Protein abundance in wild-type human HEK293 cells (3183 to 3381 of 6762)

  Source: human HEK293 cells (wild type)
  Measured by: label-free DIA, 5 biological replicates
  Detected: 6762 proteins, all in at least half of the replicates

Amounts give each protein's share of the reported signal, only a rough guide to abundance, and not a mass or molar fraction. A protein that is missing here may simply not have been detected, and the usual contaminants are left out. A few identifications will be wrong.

| rank | gene name | amount (ppm) |
| --- | --- | --- |
| 3183 | PCYOX1L | 42 |
| 3184 | GATC | 42 |
| 3185 | POLR1E | 42 |
| 3186 | EIF1AD | 42 |
| 3187 | HEXIM1 | 42 |
| 3188 | DDX55 | 42 |
| 3189 | BAG5 | 42 |
| 3190 | PRKRA | 42 |
| 3191 | NECAP2 | 42 |
| 3192 | PHF14 | 42 |
| 3193 | PTPRA | 42 |
| 3194 | TRIM27 | 42 |
| 3195 | GNL1 | 42 |
| 3196 | SNIP1 | 42 |
| 3197 | TUBB2A | 42 |
| 3198 | TRUB1 | 42 |
| 3199 | SUDS3 | 42 |
| 3200 | GOLPH3L | 42 |
| 3201 | DYNLT1 | 42 |
| 3202 | TIMM21 | 42 |
| 3203 | RP2 | 42 |
| 3204 | SPTBN2 | 42 |
| 3205 | ANXA4 | 42 |
| 3206 | CDCA8 | 42 |
| 3207 | UBE4A | 42 |
| 3208 | NIT1 | 42 |
| 3209 | RBMXL1 | 42 |
| 3210 | SCLY | 42 |
| 3211 | CA8 | 42 |
| 3212 | VPS4B | 42 |
| 3213 | GID8 | 42 |
| 3214 | ACSF3 | 42 |
| 3215 | CBFB | 42 |
| 3216 | FBXO45 | 42 |
| 3217 | DPH1 | 42 |
| 3218 | OSBPL8 | 42 |
| 3219 | DMAP1 | 42 |
| 3220 | CCDC51 | 42 |
| 3221 | CMSS1 | 42 |
| 3222 | MCCC1 | 42 |
| 3223 | BTAF1 | 42 |
| 3224 | NRBP1 | 42 |
| 3225 | HMG20A | 42 |
| 3226 | TIMELESS | 42 |
| 3227 | ERCC5 | 42 |
| 3228 | TSPAN13 | 41 |
| 3229 | MAPRE3 | 41 |
| 3230 | PPP2R5C | 41 |
| 3231 | APIP | 41 |
| 3232 | SAPCD2 | 41 |
| 3233 | NCAPD3 | 41 |
| 3234 | SURF1 | 41 |
| 3235 | ERC1 | 41 |
| 3236 | ERAL1 | 41 |
| 3237 | NCK1 | 41 |
| 3238 | KNTC1 | 41 |
| 3239 | RNF181 | 41 |
| 3240 | POP1 | 41 |
| 3241 | SLC30A7 | 41 |
| 3242 | PDK1 | 41 |
| 3243 | MAP1S | 41 |
| 3244 | CWC27 | 41 |
| 3245 | INTS2 | 41 |
| 3246 | SYNGR2 | 41 |
| 3247 | SLC25A15 | 41 |
| 3248 | RPS19BP1 | 41 |
| 3249 | MON2 | 41 |
| 3250 | C11orf54 | 41 |
| 3251 | NSUN4 | 41 |
| 3252 | PNPO | 41 |
| 3253 | AGAP3 | 41 |
| 3254 | PBX2 | 41 |
| 3255 | VKORC1L1 | 41 |
| 3256 | RAB5B | 41 |
| 3257 | SSNA1 | 41 |
| 3258 | TRAPPC5 | 41 |
| 3259 | LAMTOR2 | 41 |
| 3260 | WAC | 41 |
| 3261 | MGMT | 41 |
| 3262 | CDC23 | 41 |
| 3263 | SLC5A6 | 41 |
| 3264 | RAMAC | 41 |
| 3265 | MYO1E | 41 |
| 3266 | NDUFAF1 | 41 |
| 3267 | FAM91A1 | 41 |
| 3268 | PICALM | 41 |
| 3269 | VPS51 | 41 |
| 3270 | PSME4 | 41 |
| 3271 | GFM2 | 40 |
| 3272 | ANAPC1 | 40 |
| 3273 | LGMN | 40 |
| 3274 | MRPL55 | 40 |
| 3275 | ACAA1 | 40 |
| 3276 | ARHGAP1 | 40 |
| 3277 | LZIC | 40 |
| 3278 | ZNF703 | 40 |
| 3279 | CPNE8 | 40 |
| 3280 | AIDA | 40 |
| 3281 | WASL | 40 |
| 3282 | MALT1 | 40 |
| 3283 | ZNHIT2 | 40 |
| 3284 | SAMD1 | 40 |
| 3285 | LENG8 | 40 |
| 3286 | DNAJC10 | 40 |
| 3287 | KDM3B | 40 |
| 3288 | RAB33B | 40 |
| 3289 | NT5DC3 | 40 |
| 3290 | MRPL51 | 40 |
| 3291 | PITPNA | 40 |
| 3292 | FCF1 | 40 |
| 3293 | DACH1 | 40 |
| 3294 | POLR2K | 40 |
| 3295 | GATD1 | 40 |
| 3296 | ITPR1 | 40 |
| 3297 | SRPK2 | 40 |
| 3298 | AARSD1 | 40 |
| 3299 | FBXO7 | 40 |
| 3300 | EIF2B4 | 40 |
| 3301 | SELENBP1 | 40 |
| 3302 | ZNF687 | 40 |
| 3303 | NOP9 | 40 |
| 3304 | RAVER2 | 40 |
| 3305 | DCUN1D5 | 40 |
| 3306 | NCAPH2 | 40 |
| 3307 | MEN1 | 40 |
| 3308 | APLP2 | 40 |
| 3309 | KTI12 | 40 |
| 3310 | PLCG1 | 40 |
| 3311 | TFB1M | 40 |
| 3312 | ELOA | 40 |
| 3313 | BCL7C | 40 |
| 3314 | URI1 | 40 |
| 3315 | ZNF830 | 40 |
| 3316 | RPE | 40 |
| 3317 | ERCC3 | 40 |
| 3318 | NDUFAF7 | 40 |
| 3319 | SPR | 40 |
| 3320 | CIC | 40 |
| 3321 | B4GAT1 | 40 |
| 3322 | GBE1 | 40 |
| 3323 | EP300 | 40 |
| 3324 | MED20 | 40 |
| 3325 | TMEM201 | 40 |
| 3326 | CUX1 | 40 |
| 3327 | MSI1 | 40 |
| 3328 | DDX49 | 40 |
| 3329 | DOHH | 40 |
| 3330 | STRIP1 | 39 |
| 3331 | RBM4B | 39 |
| 3332 | ORC4 | 39 |
| 3333 | STAT5B | 39 |
| 3334 | AFG2A | 39 |
| 3335 | SAMD4B | 39 |
| 3336 | GNAQ | 39 |
| 3337 | KIFC1 | 39 |
| 3338 | MORC2 | 39 |
| 3339 | LZTFL1 | 39 |
| 3340 | AUH | 39 |
| 3341 | TIGAR | 39 |
| 3342 | RRP8 | 39 |
| 3343 | TAOK1 | 39 |
| 3344 | HS2ST1 | 39 |
| 3345 | VPS18 | 39 |
| 3346 | CHMP1B | 39 |
| 3347 | UBR5 | 39 |
| 3348 | HPF1 | 39 |
| 3349 | DUSP3 | 39 |
| 3350 | EXOC4 | 39 |
| 3351 | CDC42BPB | 39 |
| 3352 | DUS3L | 39 |
| 3353 | TRIM65 | 39 |
| 3354 | TACC3 | 39 |
| 3355 | NT5C3B | 39 |
| 3356 | TOPBP1 | 39 |
| 3357 | ALDH16A1 | 39 |
| 3358 | URGCP | 39 |
| 3359 | PTBP2 | 39 |
| 3360 | PREPL | 39 |
| 3361 | RMDN1 | 39 |
| 3362 | ATG9A | 39 |
| 3363 | RPAIN | 39 |
| 3364 | FSD1 | 39 |
| 3365 | ACTR6 | 39 |
| 3366 | ISY1 | 39 |
| 3367 | MAZ | 39 |
| 3368 | PHF3 | 39 |
| 3369 | TRIM33 | 39 |
| 3370 | PSMD10 | 39 |
| 3371 | RMND5A | 39 |
| 3372 | SNX9 | 39 |
| 3373 | ADO | 39 |
| 3374 | NRAS | 39 |
| 3375 | BCS1L | 39 |
| 3376 | BRD8 | 39 |
| 3377 | VAMP2 | 39 |
| 3378 | COL4A2 | 39 |
| 3379 | ABCC1 | 39 |
| 3380 | C9orf78 | 39 |
| 3381 | DLG1 | 38 |